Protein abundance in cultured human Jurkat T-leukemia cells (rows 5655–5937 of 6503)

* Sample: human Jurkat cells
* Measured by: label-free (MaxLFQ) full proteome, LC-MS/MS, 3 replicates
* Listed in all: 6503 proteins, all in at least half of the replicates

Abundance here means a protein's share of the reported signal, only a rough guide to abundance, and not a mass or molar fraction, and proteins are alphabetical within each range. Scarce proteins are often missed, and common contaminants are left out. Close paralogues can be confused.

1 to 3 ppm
Gene,Accession,Description
ABCB6,Q9NP58,ATP-binding cassette sub-family B member 6
ABHD11,Q8NFV4,sn-1-specific diacylglycerol lipase ABHD11
ACAD10,Q6JQN1,Acyl-CoA dehydrogenase family member 10
ACOX3,O15254,Peroxisomal acyl-coenzyme A oxidase 3
ADAT1,Q9BUB4,tRNA-specific adenosine deaminase 1
ADNP2,Q6IQ32,Activity-dependent neuroprotector homeobox protein 2
ADO,Q96SZ5,2-aminoethanethiol dioxygenase
AGTRAP,Q6RW13,Type-1 angiotensin II receptor-associated protein
AKAP10,O43572,"A-kinase anchor protein 10, mitochondrial"
AKAP13,Q12802,A-kinase anchor protein 13
AKIRIN2,Q53H80,Akirin-2
ALG10B/ALG10,Q5I7T1,"Dol-P-Glc:Glc(2)Man(9)GlcNAc(2)-PP-Dol alpha-1,2-glucosyltransferase"
AMBRA1,Q9C0C7,Activating molecule in BECN1-regulated autophagy protein 1
AMDHD2,Q9Y303,N-acetylglucosamine-6-phosphate deacetylase
ANKH,Q9HCJ1,Mineralization regulator ANKH
ANKRD50,Q9ULJ7,Ankyrin repeat domain-containing protein 50
AP5S1,Q9NUS5,AP-5 complex subunit sigma-1
APP,P05067,Amyloid-beta precursor protein
ARL4C,P56559,ADP-ribosylation factor-like protein 4C
ARL5A,Q9Y689,ADP-ribosylation factor-like protein 5A
ARMC9,Q7Z3E5,LisH domain-containing protein ARMC9
ARRDC1,Q8N5I2,Arrestin domain-containing protein 1
ASCC2,Q9H1I8,Activating signal cointegrator 1 complex subunit 2
ATP9B,O43861,Probable phospholipid-transporting ATPase IIB
B3GAT3,O94766,Galactosylgalactosylxylosylprotein 3-beta-glucuronosyltransferase 3
BCHE,P06276,Cholinesterase
BCL7C,Q8WUZ0,B-cell CLL/lymphoma 7 protein family member C
BEND3,Q5T5X7,BEN domain-containing protein 3
BIRC2,Q13490,Baculoviral IAP repeat-containing protein 2
BPGM,P07738,Bisphosphoglycerate mutase
BRD3,Q15059,Bromodomain-containing protein 3
BRF1,Q92994,Transcription factor IIIB 90 kDa subunit
BTBD2,Q9BX70,BTB/POZ domain-containing protein 2
C1orf52,Q8N6N3,UPF0690 protein C1orf52
C9orf85,Q96MD7,Uncharacterized protein C9orf85
CACUL1,Q86Y37,CDK2-associated and cullin domain-containing protein 1
CAMSAP3,Q9P1Y5,Calmodulin-regulated spectrin-associated protein 3
CARD8,Q9Y2G2,Caspase recruitment domain-containing protein 8
CASK,O14936,Peripheral plasma membrane protein CASK
CASP10,Q92851,Caspase-10
CASP8AP2,Q9UKL3,CASP8-associated protein 2
CBFA2T3/RUNX1T1,O75081,Protein CBFA2T3
CCDC28A,Q8IWP9,Coiled-coil domain-containing protein 28A
CDAN1,Q8IWY9,Codanin-1
CDC34,P49427,Ubiquitin-conjugating enzyme E2 R1
CDC42BPA,Q5VT25,Serine/threonine-protein kinase MRCK alpha
CEBPB,P17676,CCAAT/enhancer-binding protein beta
CEP41,Q9BYV8,Centrosomal protein of 41 kDa
CHMP3,Q9Y3E7,Charged multivesicular body protein 3
CHN1,P15882,N-chimaerin
CIB1,Q99828,Calcium and integrin-binding protein 1
CLDND1,Q9NY35,Claudin domain-containing protein 1
CLEC16A,Q2KHT3,Protein CLEC16A
CLIP4,Q8N3C7,CAP-Gly domain-containing linker protein 4
CNST,Q6PJW8,Consortin
COA5,Q86WW8,Cytochrome c oxidase assembly factor 5
CREBBP,Q92793,CREB-binding protein
CRTC2,Q53ET0,CREB-regulated transcription coactivator 2
CRTC3,Q6UUV7,CREB-regulated transcription coactivator 3
CSRP2,Q16527,Cysteine and glycine-rich protein 2
CTDNEP1,O95476,CTD nuclear envelope phosphatase 1
CTSS,P25774,Cathepsin S
CTTN,Q14247,Src substrate cortactin
CYLD,Q9NQC7,Ubiquitin carboxyl-terminal hydrolase CYLD
CYSTM1,Q9H1C7,Cysteine-rich and transmembrane domain-containing protein 1
DCAF12,Q5T6F0,DDB1- and CUL4-associated factor 12
DGKH,Q86XP1,Diacylglycerol kinase eta
DHRS11,Q6UWP2,Dehydrogenase/reductase SDR family member 11
DHRS7B,Q6IAN0,Dehydrogenase/reductase SDR family member 7B
DIS3L,Q8TF46,DIS3-like exonuclease 1
DNAJC15,Q9Y5T4,DnaJ homolog subfamily C member 15
DPAGT1,Q9H3H5,UDP-N-acetylglucosamine--dolichyl-phosphate N-acetylglucosaminephosphotransferase
E2F4/E2F5,Q16254,Transcription factor E2F4
EBAG9,O00559,Receptor-binding cancer antigen expressed on SiSo cells
EEF2K,O00418,Eukaryotic elongation factor 2 kinase
EFHD1,Q9BUP0,EF-hand domain-containing protein D1
EME1,Q96AY2,Structure-specific endonuclease subunit EME1
ENDOG,Q14249,"Endonuclease G, mitochondrial"
ENGASE,Q8NFI3,Cytosolic endo-beta-N-acetylglucosaminidase
EPB41L5,Q9HCM4,Band 4.1-like protein 5
EPC1,Q9H2F5,Enhancer of polycomb homolog 1
EPHA3,P29320,Ephrin type-A receptor 3
EPHB2,P29323,Ephrin type-B receptor 2
ERICH1,Q86X53,Glutamate-rich protein 1
ERICH5,Q6P6B1,Glutamate-rich protein 5
EVI5L,Q96CN4,EVI5-like protein
EXD2,Q9NVH0,Exonuclease 3'-5' domain-containing protein 2
EXTL3,O43909,Exostosin-like 3
FAM3A,P98173,Protein FAM3A
FAM98C,Q17RN3,Protein FAM98C
FAT1,Q14517,Protocadherin Fat 1
FBH1,Q8NFZ0,F-box DNA helicase 1
FBXL12,Q9NXK8,F-box/LRR-repeat protein 12
FBXL18,Q96ME1,F-box/LRR-repeat protein 18
FBXL8,Q96CD0,F-box/LRR-repeat protein 8
FBXO42,Q6P3S6,F-box only protein 42
GABARAPL1,Q9H0R8,Gamma-aminobutyric acid receptor-associated protein-like 1
GAS2L1,Q99501,GAS2-like protein 1
GBA1,P04062,Lysosomal acid glucosylceramidase
GFRA1,P56159,GDNF family receptor alpha-1
GNB5,O14775,Guanine nucleotide-binding protein subunit beta-5
GSKIP,Q9P0R6,GSK3B-interacting protein
GSTM4,Q03013,Glutathione S-transferase Mu 4
GUSB,P08236,Beta-glucuronidase
HACE1,Q8IYU2,E3 ubiquitin-protein ligase HACE1
HECA,Q9UBI9,Headcase protein homolog
HPS4,Q9NQG7,BLOC-3 complex member HPS4
ICE1,Q9Y2F5,Little elongation complex subunit 1
IFIH1,Q9BYX4,Interferon-induced helicase C domain-containing protein 1
IFITM2/IFITM1/IFITM3,Q01629,Interferon-induced transmembrane protein 2
ING2,Q9H160,Inhibitor of growth protein 2
INSR,P06213,Insulin receptor
IPO13,O94829,Importin-13
ITGB3BP,Q13352,Centromere protein R
ITPR1,Q14643,"Inositol 1,4,5-trisphosphate-gated calcium channel ITPR1"
JADE3,Q92613,Protein Jade-3
JTB,O76095,Protein JTB
KATNBL1,Q9H079,KATNB1-like protein 1
KBTBD2,Q8IY47,Kelch repeat and BTB domain-containing protein 2
KCTD18,Q6PI47,BTB/POZ domain-containing protein KCTD18
KIAA2013,Q8IYS2,Uncharacterized protein KIAA2013
KIF20B,Q96Q89,Kinesin-like protein KIF20B
L3MBTL3,Q96JM7,Lethal(3)malignant brain tumor-like protein 3
LIX1L,Q8IVB5,LIX1-like protein
LPCAT4,Q643R3,Lysophospholipid acyltransferase LPCAT4
LRCH3,Q96II8,DISP complex protein LRCH3
LRRC1,Q9BTT6,Leucine-rich repeat-containing protein 1
LRRC8A,Q8IWT6,Volume-regulated anion channel subunit LRRC8A
MAF1,Q9H063,Repressor of RNA polymerase III transcription MAF1 homolog
MAPRE3,Q9UPY8,Microtubule-associated protein RP/EB family member 3
MARVELD1,Q9BSK0,MARVEL domain-containing protein 1
MDM4,O15151,Protein Mdm4
MED31,Q9Y3C7,Mediator of RNA polymerase II transcription subunit 31
METTL9,Q9H1A3,Protein-L-histidine N-pros-methyltransferase
MFSD9,Q8NBP5,Major facilitator superfamily domain-containing protein 9
MINDY3,Q9H8M7,Ubiquitin carboxyl-terminal hydrolase MINDY-3
MKRN1,Q9UHC7,E3 ubiquitin-protein ligase makorin-1
MLLT6,P55198,Protein AF-17
MLST8,Q9BVC4,Target of rapamycin complex subunit LST8
MPLKIP,Q8TAP9,M-phase-specific PLK1-interacting protein
MSL3,Q8N5Y2,MSL complex subunit 3
MTCL3,Q5TF21,Microtubule cross-linking factor 3
MTRF1,O75570,"Peptide chain release factor 1, mitochondrial"
MXRA7,P84157,Matrix-remodeling-associated protein 7
MYBPC2,Q14324,"Myosin-binding protein C, fast-type"
MYO5B,Q9ULV0,Unconventional myosin-Vb
MZT1,Q08AG7,Mitotic-spindle organizing protein 1
NABP2,Q9BQ15,SOSS complex subunit B1
NAIF1,Q69YI7,Nuclear apoptosis-inducing factor 1
NARF,Q9UHQ1,Nuclear prelamin A recognition factor
NAT1,P18440,Arylamine N-acetyltransferase 1
NAT14,Q8WUY8,Probable N-acetyltransferase 14
NCALD,P61601,Neurocalcin-delta
NCOA1,Q15788,Nuclear receptor coactivator 1
NCOA2,Q15596,Nuclear receptor coactivator 2
NCOA3,Q9Y6Q9,Nuclear receptor coactivator 3
NEB,P20929,Nebulin
NF1,P21359,Neurofibromin
NHERF2,Q15599,Na(+)/H(+) exchange regulatory cofactor NHE-RF2
NKIRAS2,Q9NYR9,NF-kappa-B inhibitor-interacting Ras-like protein 2
NOTCH1,P46531,Neurogenic locus notch homolog protein 1
NOTCH2,Q04721,Neurogenic locus notch homolog protein 2
PAAT,Q9H8K7,ATPase PAAT
PAFAH2,Q99487,"Platelet-activating factor acetylhydrolase 2, cytoplasmic"
PAGR1,Q9BTK6,PAXIP1-associated glutamate-rich protein 1
PANK3,Q9H999,Pantothenate kinase 3
PARP10,Q53GL7,Protein mono-ADP-ribosyltransferase PARP10
PCGF6,Q9BYE7,Polycomb group RING finger protein 6
PDZD8,Q8NEN9,PDZ domain-containing protein 8
PECR,Q9BY49,Peroxisomal trans-2-enoyl-CoA reductase
PEX16,Q9Y5Y5,Peroxisomal membrane protein PEX16
PIGX,Q8TBF5,"GPI alpha-1,4-mannosyltransferase I, stabilizing subunit"
PLSCR1,O15162,Phospholipid scramblase 1
POT1,Q9NUX5,Protection of telomeres protein 1
PPP1R13L,Q8WUF5,RelA-associated inhibitor
PPP1R35,Q8TAP8,Protein phosphatase 1 regulatory subunit 35
PRDM15,P57071,PR domain zinc finger protein 15
PRMT6,Q96LA8,Protein arginine N-methyltransferase 6
PRR14L,Q5THK1,Protein PRR14L
PTCD1,O75127,"Pentatricopeptide repeat-containing protein 1, mitochondrial"
PTPRA,P18433,Receptor-type tyrosine-protein phosphatase alpha
PTTG1/PTTG2/PTTG3P,O95997,Securin
RAB11FIP5,Q9BXF6,Rab11 family-interacting protein 5
RAB33B,Q9H082,Ras-related protein Rab-33B
RAD51C,O43502,DNA repair protein RAD51 homolog 3
RANBP6,O60518,Ran-binding protein 6
RAPGEF1,Q13905,Rap guanine nucleotide exchange factor 1
RASAL1,O95294,RasGAP-activating-like protein 1
RASGRP2,Q7LDG7,RAS guanyl-releasing protein 2
RCAN1,P53805,Calcipressin-1
RCE1,Q9Y256,CAAX prenyl protease 2
RESF1,Q9HCM1,Retroelement silencing factor 1
RETREG1,Q9H6L5,Reticulophagy regulator 1
RFXANK,O14593,DNA-binding protein RFXANK
RIOK3,O14730,Serine/threonine-protein kinase RIO3
RMI2,Q96E14,RecQ-mediated genome instability protein 2
RNF115,Q9Y4L5,E3 ubiquitin-protein ligase RNF115
RNF170,Q96K19,E3 ubiquitin-protein ligase RNF170
RNF220,Q5VTB9,E3 ubiquitin-protein ligase RNF220
RSPRY1,Q96DX4,RING finger and SPRY domain-containing protein 1
RTKN2,Q8IZC4,Rhotekin-2
SAMD4B,Q5PRF9,Protein Smaug homolog 2
SDCCAG8,Q86SQ7,Serologically defined colon cancer antigen 8
SELPLG,Q14242,P-selectin glycoprotein ligand 1
SENP5,Q96HI0,Sentrin-specific protease 5
SFR1,Q86XK3,Swi5-dependent recombination DNA repair protein 1 homolog
SHC1,P29353,SHC-transforming protein 1
SHQ1,Q6PI26,Protein SHQ1 homolog
SIN3B,O75182,Paired amphipathic helix protein Sin3b
SIRT3,Q9NTG7,"NAD-dependent protein deacetylase sirtuin-3, mitochondrial"
SLAMF6,Q96DU3,SLAM family member 6
SLC1A3,P43003,Excitatory amino acid transporter 1
SLC30A1,Q9Y6M5,Proton-coupled zinc antiporter SLC30A1
SLC38A5,Q8WUX1,Sodium-coupled neutral amino acid transporter 5
SLC39A11,Q8N1S5,Zinc transporter ZIP11
SLC4A2,P04920,Anion exchange protein 2
SLC5A6,Q9Y289,Sodium-dependent multivitamin transporter
SMAD1,Q15797,Mothers against decapentaplegic homolog 1
SMIM8,Q96KF7,Small integral membrane protein 8
SNRNP35,Q16560,U11/U12 small nuclear ribonucleoprotein 35 kDa protein
SNRNP48,Q6IEG0,U11/U12 small nuclear ribonucleoprotein 48 kDa protein
SPPL2A,Q8TCT8,Signal peptide peptidase-like 2A
STARD3,Q14849,StAR-related lipid transfer protein 3
STARD3NL,O95772,STARD3 N-terminal-like protein
STK25,O00506,Serine/threonine-protein kinase 25
STK35,Q8TDR2,Serine/threonine-protein kinase 35
STX2,P32856,Syntaxin-2
SYNJ2,O15056,Synaptojanin-2
TAB3,Q8N5C8,TGF-beta-activated kinase 1 and MAP3K7-binding protein 3
TADA3,O75528,Transcriptional adapter 3
TAF1C,Q15572,TATA box-binding protein-associated factor RNA polymerase I subunit C
TAF9B,Q9HBM6,Transcription initiation factor TFIID subunit 9B
TANK,Q92844,TRAF family member-associated NF-kappa-B activator
TASOR2,Q5VWN6,Protein TASOR 2
TASP1,Q9H6P5,Threonine aspartase 1
TCEAL1,Q15170,Transcription elongation factor A protein-like 1
TDRD7,Q8NHU6,Tudor domain-containing protein 7
TFDP1,Q14186,Transcription factor Dp-1
THAP11,Q96EK4,THAP domain-containing protein 11
THAP4,Q8WY91,Peroxynitrite isomerase THAP4
TICRR,Q7Z2Z1,Treslin
TJP2,Q9UDY2,Tight junction protein 2
TMEM120A,Q9BXJ8,Transmembrane protein 120A
TMEM41B,Q5BJD5,Transmembrane protein 41B
TMEM63B,Q5T3F8,Mechanosensitive cation channel TMEM63B
TMEM65,Q6PI78,Transmembrane protein 65
TMLHE,Q9NVH6,"Trimethyllysine dioxygenase, mitochondrial"
TOMM40L,Q969M1,Mitochondrial import receptor subunit TOM40B
TOMM7,Q9P0U1,Mitochondrial import receptor subunit TOM7 homolog
TONSL,Q96HA7,Tonsoku-like protein
TP53I3,Q53FA7,Quinone oxidoreductase PIG3
TRAM2,Q15035,Translocating chain-associated membrane protein 2
TROAP,Q12815,Tastin
TRPV2,Q9Y5S1,Transient receptor potential cation channel subfamily V member 2
TRUB2,O95900,"Pseudouridylate synthase TRUB2, mitochondrial"
TTC17,Q96AE7,Tetratricopeptide repeat protein 17
TTPAL,Q9BTX7,Alpha-tocopherol transfer protein-like
TWNK,Q96RR1,Twinkle mtDNA helicase
TXNRD3,Q86VQ6,Thioredoxin reductase 3
TYW1/TYW1B,Q9NV66,S-adenosyl-L-methionine-dependent tRNA 4-demethylwyosine synthase TYW1
ULBP2,Q9BZM5,UL16-binding protein 2
UNC93B1,Q9H1C4,Protein unc-93 homolog B1
URGCP,Q8TCY9,Up-regulator of cell proliferation
USP20,Q9Y2K6,Ubiquitin carboxyl-terminal hydrolase 20
USP25,Q9UHP3,Ubiquitin carboxyl-terminal hydrolase 25
VAMP2,P63027,Vesicle-associated membrane protein 2
VCPKMT,Q9H867,Protein N-lysine methyltransferase METTL21D
WASHC2C,Q9Y4E1,WASH complex subunit 2C
WDR73,Q6P4I2,Integrator complex assembly factor WDR73
WDR81,Q562E7,WD repeat-containing protein 81
YBEY,P58557,Endoribonuclease YbeY
YIPF6,Q96EC8,Protein YIPF6
ZBED4,O75132,Zinc finger BED domain-containing protein 4
ZBTB33,Q86T24,Transcriptional regulator Kaiso
ZBTB9,Q96C00,Zinc finger and BTB domain-containing protein 9
ZCCHC17,Q9NP64,Zinc finger CCHC domain-containing protein 17
ZDHHC5,Q9C0B5,Palmitoyltransferase ZDHHC5
ZHX3,Q9H4I2,Zinc fingers and homeoboxes protein 3
ZNF438,Q7Z4V0,Zinc finger protein 438
ZNF574,Q6ZN55,Zinc finger protein 574
ZNF609,O15014,Zinc finger protein 609
ZNF865,P0CJ78,Zinc finger protein 865
ZZZ3,Q8IYH5,ZZ-type zinc finger-containing protein 3